# Isoamyl acetate-hydrolyzing esterase 1 homolog (IAH1), Sus scrofa

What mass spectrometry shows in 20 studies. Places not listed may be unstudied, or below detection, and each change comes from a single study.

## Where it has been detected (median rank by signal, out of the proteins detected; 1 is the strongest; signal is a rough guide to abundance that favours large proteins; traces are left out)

• fermented sausage (Sus scrofa with Lactococcus lactis)  rank 470 of 1900 (1 study)
• right ventricle  rank 770 of 5000 (1 study)
• left ventricle  rank 830 of 5000 (1 study)
• skeletal muscle  rank 700 of 3000 (1 study)
• left atrium  rank 920 of 5200 (1 study)
• lung  rank 1100 of 6100 (1 study)
• heart left ventricle  rank 870 of 3500 (1 study)
• right atrium  rank 1100 of 5200 (1 study)
• liver  rank 1200 of 5600 (1 study)
• lung  rank 1100 of 4600 (1 study)
• oocytes  rank 740 of 1700 (1 study)
• pancreas  rank 1500 of 6500 (2 studies, 1300 to 1700)
• longissimus dorsi muscle  rank 1500 of 5100 (1 study)
• pancreatic ductal organoids  rank 2100 of 8300 (1 study)
• endometrium  rank 1700 of 5100 (1 study)
• peripheral blood mononuclear cells  rank 1300 of 2800 (1 study)
• kidney  rank 1500 of 3300 (1 study)
• cerebral cortex  rank 1800 of 4600 (1 study)
• pituitary gland  rank 2500 of 6400 (1 study)
• caudate nucleus  rank 2300 of 5100 (1 study)
• airway leukocytes  rank 1600 of 2400 (1 study)
• anterior pituitary cells  rank 3200 of 6400 (1 study)
• granulosa cells  rank 2700 of 4300 (1 study)

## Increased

• longissimus dorsi muscle of small-body Lijiang pigs | 6 months vs 0 months old, small-body Lijiang pigs | 1.6× (n=3)